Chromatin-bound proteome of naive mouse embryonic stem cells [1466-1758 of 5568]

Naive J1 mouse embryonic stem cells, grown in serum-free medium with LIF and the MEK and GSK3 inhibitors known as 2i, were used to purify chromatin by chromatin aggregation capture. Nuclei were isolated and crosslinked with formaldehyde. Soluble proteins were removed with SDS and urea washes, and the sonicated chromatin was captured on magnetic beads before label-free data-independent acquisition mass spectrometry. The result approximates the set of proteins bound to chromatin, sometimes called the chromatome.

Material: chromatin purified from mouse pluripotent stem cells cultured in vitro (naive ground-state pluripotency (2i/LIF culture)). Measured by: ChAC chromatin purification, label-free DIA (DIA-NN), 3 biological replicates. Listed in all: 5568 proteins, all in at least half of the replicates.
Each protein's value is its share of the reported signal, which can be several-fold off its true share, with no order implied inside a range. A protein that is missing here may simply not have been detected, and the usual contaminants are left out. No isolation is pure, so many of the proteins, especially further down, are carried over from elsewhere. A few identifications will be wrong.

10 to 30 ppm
symbol	protein	known location
2700062C07Rik	RIKEN cDNA 2700062C07 gene	
4930522L14Rik	RIKEN cDNA 4930522L14 gene	
Acad11	Acyl-CoA dehydrogenase family member 11	peroxisome and mitochondrion
Acd	Adrenocortical dysplasia protein	nucleus and chromosome
Acot9	Acyl-coenzyme A thioesterase 9, mitochondrial	mitochondrion
Acsl3	Fatty acid CoA ligase Acsl3	mitochondrion and peroxisome
Aff4	AF4/FMR2 family member 4	nucleus and chromosome
Ahcy	Adenosylhomocysteinase	cytoplasm and melanosome
Ahsa1	Activator of 90 kDa heat shock protein ATPase homolog 1	cytoplasm and cytosol
Aifm1	Apoptosis-inducing factor 1, mitochondrial	mitochondrion and cytoplasm
Alg2	Alpha-1,3/1,6-mannosyltransferase ALG2	endoplasmic reticulum
Apex1	DNA repair nuclease/redox regulator APEX1	nucleus and nucleolus
Arfgef2	Brefeldin A-inhibited guanine nucleotide-exchange protein 2	cytoplasm and membrane
Arid3a	AT-rich interactive domain-containing protein 3A	nucleus and cytoplasm
Arpc1b	Actin-related protein 2/3 complex subunit 1B	cytoplasm and cytoskeleton
Arpc4	Actin-related protein 2/3 complex subunit 4	cytoplasm and cytoskeleton
Atic	Bifunctional purine biosynthesis protein ATIC	cytoplasm and cytosol
Bag6	Large proline-rich protein BAG6	cytoplasm and cytosol
Bap1	Ubiquitin carboxyl-terminal hydrolase BAP1	cytoplasm and nucleus
Bcl7a	B-cell CLL/lymphoma 7 protein family member A	
Bicd2	Protein bicaudal D homolog 2	Golgi and cytoplasm
Bicral	BRD4-interacting chromatin-remodeling complex-associated protein-like	
Brca2	Breast cancer type 2 susceptibility protein homolog	nucleus and cytoplasm
Brd3	Bromodomain-containing protein 3	nucleus and chromosome
Bzw2	eIF5-mimic protein 1	cytoplasm
C330007P06Rik	RIKEN cDNA C330007P06 gene	
Cabin1	Calcineurin-binding protein 1	
Capza1	F-actin-capping protein subunit alpha-1	cytoplasm and cytoskeleton
Casc3	Protein CASC3	cytoplasm and perinuclear region
Cat	Catalase	peroxisome
Cbll1	E3 ubiquitin-protein ligase Hakai	nucleus and nucleoplasm
Ccdc14	Coiled-coil domain-containing protein 14	cytoplasm and cytoskeleton
Ccdc6	Coiled-coil domain-containing protein 6	cytoplasm and cytoskeleton
Cdk13	Cyclin-dependent kinase 13	nucleus
Cdk2	Cyclin-dependent kinase 2	cytoplasm and cytoskeleton
Cdk2ap1	Cyclin-dependent kinase 2-associated protein 1	nucleus and chromosome
Cdk7	Cyclin-dependent kinase 7	nucleus and cytoplasm
Cdk9	Cyclin-dependent kinase 9	nucleus and cytoplasm
Cenpe	Centromere-associated protein E	cytoplasm and cytoskeleton
Cep120	Centrosomal protein of 120 kDa	cytoplasm and cytoskeleton
Cep135	Centrosomal protein of 135 kDa	cytoplasm and cytoskeleton
Cep152	Centrosomal protein of 152 kDa	cytoplasm and cytoskeleton
Cfap20	Cilia- and flagella-associated protein 20	nucleus and cytoplasm
Cggbp1	CGG triplet repeat-binding protein 1	nucleus
Cgn	Cingulin	cell junction and tight junction
Chlsn	Cholesin	secreted
Cit	Citron Rho-interacting kinase	cytoplasm
Clic1	Chloride intracellular channel protein 1	nucleus and cytoplasm
Cmc2	COX assembly mitochondrial protein 2 homolog	mitochondrion
Cnot11	CCR4-NOT transcription complex subunit 11	cytoplasm and nucleus
Cobl	Protein cordon-bleu	cell membrane and cytoplasm
Cog6	Conserved oligomeric Golgi complex subunit 6	Golgi
Copb1	Coatomer subunit beta	cytoplasm and Golgi
Coro1b	Coronin-1B	cytoplasm and cytoskeleton
Csnk2a2	Casein kinase II subunit alpha'	nucleus and cytoplasm
D8Ertd738e	Leydig cell tumor 10 kDa protein homolog	
Dclk2	Serine/threonine-protein kinase DCLK2	cytoplasm and cytoskeleton
Dctn1	Dynactin subunit 1	cytoplasm and cytoskeleton
Decr1	2,4-dienoyl-CoA reductase [(3E)-enoyl-CoA-producing], mitochondrial	mitochondrion
Dhrs7b	Dehydrogenase/reductase SDR family member 7B	endoplasmic reticulum
Dis3	Exosome complex exonuclease RRP44	cytoplasm and nucleus
Dnaja3	DnaJ homolog subfamily A member 3, mitochondrial	mitochondrion and cytoplasm
Dnd1	Dead end protein homolog 1	nucleus and cytoplasm
Dnm1l	Dynamin-1-like protein	cytoplasm and cytosol
Dnmt3a	DNA (cytosine-5)-methyltransferase 3A	nucleus and chromosome
Dpy30	Protein dpy-30 homolog	nucleus and Golgi
Dstn	Destrin	
Dtymk	Thymidylate kinase	
Dynll2	Dynein light chain 2, cytoplasmic	cytoplasm and cytoskeleton
Eif3g	Eukaryotic translation initiation factor 3 subunit G	cytoplasm and nucleus
Eif4enif1	Eukaryotic translation initiation factor 4E transporter	cytoplasm and nucleus
Elavl2	ELAV-like protein 2	
Emc8	ER membrane protein complex subunit 8	endoplasmic reticulum
Epb41l2	Band 4.1-like protein 2	cytoplasm and cytoskeleton
Eppk1	Epiplakin	cytoplasm and cytoskeleton
Eprs1	Bifunctional glutamate/proline--tRNA ligase	cytoplasm and cytosol
Exosc7	Exosome complex exonuclease RRP42	nucleus and nucleolus
Ezr	Ezrin	apical cell membrane and cell projection
FAM120A	Constitutive coactivator of PPAR-gamma-like protein 1	cytoplasm and cell membrane
Farsa	Phenylalanine--tRNA ligase alpha subunit	cytoplasm
Fasn	Fatty acid synthase	cytoplasm and melanosome
Flnb	Filamin-B	cytoplasm and cell cortex
Fndc3a	Fibronectin type-III domain-containing protein 3A	Golgi
Fnip2	Folliculin-interacting protein 2	lysosome and cytoplasm
Galnt2	Polypeptide N-acetylgalactosaminyltransferase 2	Golgi and secreted
Gemin4	Gem (Nuclear organelle) associated protein 4	
Get3	ATPase GET3	cytoplasm and endoplasmic reticulum
Gjb3	Gap junction beta-3 protein	cell membrane and cell junction
Glud1	Glutamate dehydrogenase 1, mitochondrial	mitochondrion and endoplasmic reticulum
Gmps	GMP synthase [glutamine-hydrolyzing]	cytoplasm and cytosol
Gna13	Guanine nucleotide-binding protein subunit alpha-13	membrane and melanosome
Gpkow	G-patch domain and KOW motifs-containing protein	nucleus
Grm1	Metabotropic glutamate receptor 1	cell membrane and postsynaptic cell membrane
Gtf2h2	General transcription factor IIH subunit 2	nucleus
Gtf2h3	General transcription factor IIH subunit 3	nucleus
Gtf3c5	General transcription factor 3C polypeptide 5	nucleus
Gtpbp1	GTP-binding protein 1	cytoplasm
Gtse1	G2 and S phase-expressed protein 1	cytoplasm and cytoskeleton
Hadha	Trifunctional enzyme subunit alpha, mitochondrial	mitochondrion
Hadhb	Trifunctional enzyme subunit beta, mitochondrial	mitochondrion and endoplasmic reticulum
Haus6	HAUS augmin-like complex, subunit 6	
Hjurp	Holliday junction recognition protein	nucleus and nucleolus
Hmmr	Hyaluronan mediated motility receptor	cell surface and cytoplasm
Hyou1	Hypoxia up-regulated protein 1	endoplasmic reticulum
Ice2	Little elongation complex subunit 2	nucleus
Idh3a	Isocitrate dehydrogenase [NAD] subunit alpha, mitochondrial	mitochondrion
Idh3b	Isocitrate dehydrogenase	
Idh3g	Isocitrate dehydrogenase [NAD] subunit gamma 1, mitochondrial	mitochondrion
Impdh2	Inosine-5'-monophosphate dehydrogenase 2	cytoplasm and nucleus
Ing3	Inhibitor of growth protein 3	nucleus
Ints10	Integrator complex subunit 10	nucleus
IntS13	Integrator complex subunit 13	nucleus and cytoplasm
Ints7	Integrator complex subunit 7	nucleus and chromosome
Ints8	Integrator complex subunit 8	nucleus and chromosome
Itga6	Integrin alpha-6	cell membrane
Itsn2	Intersectin-2	cytoplasm
Kansl2	KAT8 regulatory NSL complex subunit 2	nucleus and mitochondrion
Kars1	Lysine--tRNA ligase	cytoplasm and cytosol
Kdm5a	Lysine-specific demethylase 5A	nucleus and nucleolus
Kdm6b	Lysine-specific demethylase 6B	nucleus
Kif16b	Kinesin-like protein KIF16B	cytoplasm and cytoskeleton
Lcor	Ligand-dependent corepressor	
Lefty1	Left-right determination factor 1	secreted
Lemd2	LEM domain-containing protein 2	nucleus and cytoplasm
Leo1	RNA polymerase-associated protein LEO1	nucleus
Lin7c	Protein lin-7 homolog C	cell membrane and basolateral cell membrane
Lman1	Protein ERGIC-53	endoplasmic reticulum and Golgi
Mad2l1	Mitotic spindle assembly checkpoint protein MAD2A	nucleus and chromosome
Map4k4	Mitogen-activated protein kinase kinase kinase kinase 4	cytoplasm
Marf1	Meiosis regulator and mRNA stability factor 1	peroxisome
Mark3	MAP/microtubule affinity-regulating kinase 3	cell membrane and cell projection
Med14	Mediator of RNA polymerase II transcription subunit 14	nucleus
Med25	Mediator of RNA polymerase II transcription subunit 25	nucleus
Metap1	Methionine aminopeptidase 1	cytoplasm
Mkrn1	E3 ubiquitin-protein ligase makorin-1	
Morc2a	ATPase MORC2A	nucleus and cytoplasm
Mphosph6	M-phase phosphoprotein 6	nucleus and nucleolus
Mprip	Myosin phosphatase Rho-interacting protein	cytoplasm and cytoskeleton
Mtbp	Mdm2-binding protein	
Myo1c	Unconventional myosin-Ic	cytoplasm and nucleus
Myo9b	Unconventional myosin-IXb	cytoplasm and cell cortex
N4bp3	NEDD4-binding protein 3	cytoplasmic vesicle and cell projection
Naa25	N-alpha-acetyltransferase 25, NatB auxiliary subunit	cytoplasm
Ncam1	Neural cell adhesion molecule 1	cell membrane
Ncaph2	Condensin-2 complex subunit H2	nucleus
Ncor1	Nuclear receptor corepressor 1	nucleus
Ncor2	Nuclear receptor corepressor 2	nucleus
Nebl	Nebulette	cytoplasm
Nelfe	Negative elongation factor E	nucleus and chromosome
Nfyb	Nuclear transcription factor Y subunit beta	nucleus
Nkapd1	NKAP domain-containing 1	
Nle1	Notchless protein homolog 1	nucleus and nucleolus
Nos1	Nitric oxide synthase 1	cell membrane and sarcolemma
Nrde2	Nuclear exosome regulator NRDE2	nucleus and nucleolus
Nrm	Nurim	nucleus
Nsd3	Histone-lysine N-methyltransferase NSD3	nucleus and chromosome
Nudc	Nuclear migration protein nudC	cytoplasm and cytoskeleton
Nxt1	NTF2-related export protein 1	nucleus and cytoplasm
Ola1	Obg-like ATPase 1	cytoplasm and nucleus
Paics	Bifunctional phosphoribosylaminoimidazole carboxylase/phosphoribosylaminoimidazole succinocarboxamide synthetase	
Pak4	Serine/threonine-protein kinase PAK 4	cytoplasm
Pcgf6	Polycomb group RING finger protein 6	nucleus
Pcnp	PEST proteolytic signal-containing nuclear protein	nucleus
Pcolce2	Procollagen C-endopeptidase enhancer 2	secreted
Pcsk6	Proprotein convertase subtilisin/kexin type 6	
Pdcd7	Programmed cell death protein 7	nucleus
Pdzd11	PDZ domain-containing protein 11	cytoplasm and cell junction
Pfkp	ATP-dependent 6-phosphofructokinase, platelet type	cytoplasm
Pgrmc2	Membrane-associated progesterone receptor component 2	membrane and nucleus
Phf11	PHD finger protein 11	nucleus
Phf8	Histone lysine demethylase PHF8	nucleus and nucleolus
Phgdh	D-3-phosphoglycerate dehydrogenase	
Phrf1	PHD and RING finger domain-containing protein 1	
Picalm	Phosphatidylinositol-binding clathrin assembly protein	cell membrane and membrane
Pisd	Phosphatidylserine decarboxylase proenzyme, mitochondrial	mitochondrion and cytoplasm
Pmvk	Phosphomevalonate kinase	cytoplasm and cytosol
Pnpla6	Patatin-like phospholipase domain-containing protein 6	endoplasmic reticulum
Poc5	Centrosomal protein POC5	cytoplasm and cytoskeleton
Ppfibp1	Liprin-beta-1	cytoplasm and cell cortex
Ppm1d	Protein phosphatase 1D	nucleus and cytoplasm
Ppp1r12a	Protein phosphatase 1 regulatory subunit 12A	cytoplasm and cytoskeleton
Ppp4r3a	Serine/threonine-protein phosphatase 4 regulatory subunit 3A	cytoplasm and cytoskeleton
Prr12	Proline-rich protein 12	nucleus and postsynaptic density
Psat1	Phosphoserine aminotransferase	
Psmc5	26S proteasome regulatory subunit 8	cytoplasm and nucleus
Psmc6	26S proteasome regulatory subunit 10B	cytoplasm and nucleus
Ptrh2	Peptidyl-tRNA hydrolase 2, mitochondrial	mitochondrion
Pum2	Pumilio homolog 2	cytoplasm and cytoplasmic granule
Q3TQI7	Splicing factor C9orf78 homolog	nucleus and chromosome
Q80X32	UPF0461 protein C5orf24 homolog	
Rab5c	Ras-related protein Rab-5C	cell membrane and early endosome membrane
Rala	Ras-related protein Ral-A	cell membrane and cleavage furrow
Ranbp3	Ran-binding protein 3	cytoplasm and nucleus
Rars1	Arginine--tRNA ligase, cytoplasmic	cytoplasm and cytosol
Rars2	Probable arginine--tRNA ligase, mitochondrial	mitochondrion
Rbm4b	RNA-binding protein 4B	nucleus and nucleolus
Rbm6	RNA-binding motif protein 6	
Rbmx2	RNA-binding motif protein, X-linked 2	nucleus
Rcn1	Reticulocalbin-1	endoplasmic reticulum
Reep4	Receptor expression-enhancing protein 4	endoplasmic reticulum
Resf1	Retroelement silencing factor 1	nucleus
Rfx1	MHC class II regulatory factor RFX1	nucleus
Rlf	Rearranged L-myc fusion sequence	
Rnf20	E3 ubiquitin-protein ligase BRE1A	nucleus
Rpa2	Replication protein A 32 kDa subunit	nucleus and pml body
Rplp2	Large ribosomal subunit protein P2	
Rpp30	Ribonuclease P protein subunit p30	nucleus and nucleolus
Rpp40	Ribonuclease P protein subunit p40	nucleus and nucleolus
Rps21	Small ribosomal subunit protein eS21	cytoplasm and cytosol
Rps6ka1	Ribosomal protein S6 kinase alpha-1	nucleus and cytoplasm
Rrbp1	Ribosome-binding protein 1	endoplasmic reticulum
Rrn3	RNA polymerase I-specific transcription initiation factor RRN3	nucleus and nucleolus
Sarnp	SAP domain-containing ribonucleoprotein	nucleus
Sbf1	Myotubularin-related protein 5	cytoplasm and perinuclear region
Scaf4	SR-related and CTD-associated factor 4	nucleus
Sdha	Succinate dehydrogenase [ubiquinone] flavoprotein subunit, mitochondrial	mitochondrion
Sec24c	Sec24-related gene family, member C (S. cerevisiae)	
Septin9	Septin-9	cytoplasm and cytoskeleton
Sgo1	Shugoshin 1	nucleus and chromosome
Slu7	Pre-mRNA-splicing factor SLU7	nucleus and cytoplasm
Smarcc2	SWI/SNF complex subunit SMARCC2	nucleus
Smarcd3	SWI/SNF-related matrix-associated actin-dependent regulator of chromatin subfamily D member 3	nucleus
Sp2	Transcription factor Sp2	nucleus
Spats2	Spermatogenesis-associated serine-rich protein 2	cytoplasm
Spcs1	Signal peptidase complex subunit 1	endoplasmic reticulum
Srek1	Splicing regulatory glutamine/lysine-rich protein 1	nucleus
Srp14	Signal recognition particle 14 kDa protein	cytoplasm
Srp19	Signal recognition particle 19 kDa protein	
Srp68	Signal recognition particle subunit SRP68	cytoplasm and nucleus
Srp72	Signal recognition particle subunit SRP72	
Srpk1	SRSF protein kinase 1	cytoplasm and nucleus
Ssbp1	Single-stranded DNA-binding protein, mitochondrial	mitochondrion
Stau1	Double-stranded RNA-binding protein Staufen homolog 1	cytoplasm and rough endoplasmic reticulum
Sugp2	SURP and G-patch domain-containing protein 2	nucleus
Sugt1	Protein SGT1 homolog	cytoplasm and nucleus
Tada3	Transcriptional adapter 3	nucleus
Taf1	Transcription initiation factor TFIID subunit 1	nucleus
Taf12	Transcription initiation factor TFIID subunit 12	nucleus
Taf1a	TATA box-binding protein-associated factor RNA polymerase I subunit A	nucleus and nucleolus
Taf1c	TATA box-binding protein-associated factor RNA polymerase I subunit C	nucleus and nucleolus
Taf1d	TATA box-binding protein-associated factor RNA polymerase I subunit D	nucleus
Taf6	Transcription initiation factor TFIID subunit 6	nucleus
Taf7	Transcription initiation factor TFIID subunit 7	nucleus
Tbl1xr1	F-box-like/WD repeat-containing protein TBL1XR1	nucleus
Tbx3	T-box transcription factor TBX3	nucleus
Tfeb	Transcription factor EB	nucleus and cytoplasm
Thoc6	THO complex subunit 6 homolog	nucleus
Tkt	Transketolase	
Tln2	Talin-2	cytoplasm and cell junction
Tnpo2	Transportin-2	cytoplasm and nucleus
Topors	E3 ubiquitin-protein ligase Topors	nucleus and pml body
Tor1aip1	Torsin-1A-interacting protein 1	nucleus
Tpt1	Translationally-controlled tumor protein	cytoplasm
Trerf1	Transcriptional-regulating factor 1	nucleus
Trim25	E3 ubiquitin/ISG15 ligase TRIM25	cytoplasm and stress granule
Trir	Telomerase RNA component interacting RNase	
Ttc39b	Tetratricopeptide repeat protein 39B	
Tubb6	Tubulin beta-6 chain	cytoplasm and cytoskeleton
Tusc3	Dolichyl-diphosphooligosaccharide--protein glycosyltransferase subunit TUSC3	endoplasmic reticulum
Uaca	Uveal autoantigen with coiled-coil domains and ankyrin repeats	nucleus and cytoplasm
Ubap2l	Ubiquitin-associated protein 2-like	nucleus and chromosome
Ubxn1	UBX domain-containing protein 1	cytoplasm
Ung	Uracil-DNA glycosylase	mitochondrion and nucleus
Uqcrc2	Cytochrome b-c1 complex subunit 2, mitochondrial	mitochondrion
Use1	Vesicle transport protein USE1	endoplasmic reticulum
Usp19	Ubiquitin carboxyl-terminal hydrolase 19	endoplasmic reticulum
Usp9x	Ubiquitin carboxyl-terminal hydrolase 9X	cytoplasm and cytosol
Utrn	Utrophin	
Vps36	Vacuolar protein-sorting-associated protein 36	cytoplasm and endosome
Wdhd1	WD repeat and HMG-box DNA-binding protein 1	nucleus and nucleoplasm
Wdr4	tRNA (guanine-N(7)-)-methyltransferase non-catalytic subunit WDR4	nucleus and chromosome
Wdr62	WD repeat-containing protein 62	nucleus and cytoplasm
Wnk1	Serine/threonine-protein kinase WNK1	cytoplasm and nucleus
Wwc1	Protein KIBRA	cytoplasm and perinuclear region
Xpc	DNA repair protein complementing XP-C cells homolog	nucleus and chromosome
Xrcc1	DNA repair protein XRCC1	nucleus and chromosome
Yju2b	Probable splicing factor YJU2B	nucleus
Ythdc2	3'-5' RNA helicase YTHDC2	cytoplasm and perinuclear region
Ythdf3	YTH domain-containing family protein 3	cytoplasm and cytosol
Ywhah	14-3-3 protein eta	cytoplasm
Zc3h15	Zinc finger CCCH domain-containing protein 15	cytoplasm and nucleus
Zfp512b	Zinc finger protein 512B	
Zfp532	Zinc finger protein 532	
Zfp62	Zinc finger protein 62	nucleus
Zfx	Zinc finger X-chromosomal protein	nucleus
Zmynd8	Zinc finger, MYND-type-containing 8	
Znf318	Zinc finger protein 318	nucleus
Znf609	Zinc finger protein 609	nucleus
Znf655	Zinc finger protein 655	nucleus
Znf687	Zinc finger protein 687	cytoplasm and nucleus
Znf710	Zinc finger protein 710	nucleus
Znf865	Zinc finger protein 865	nucleus
Zranb2	Zinc finger Ran-binding domain-containing protein 2	nucleus